## spo0J (Stage 0 sporulation protein J, site-specific DNA-binding protein) in Clostridioides difficile

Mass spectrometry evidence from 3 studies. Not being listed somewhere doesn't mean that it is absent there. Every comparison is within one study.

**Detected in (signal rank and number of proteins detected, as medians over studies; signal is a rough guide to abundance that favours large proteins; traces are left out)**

cultured cells; no. 880 of 1700 (2 studies, 770 to 990)
cultured cells (Clostridioides difficile with Agathobacter rectalis); no. 900 of 1700 (1 study)

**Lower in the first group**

co-culture with Bifidobacterium longum (separated by transwell membrane, 10 h) vs monoculture — Clostridioides difficile ATCC 9689 cells grown in RCM medium in a transwell bottom chamber — 1.8-fold (n=4)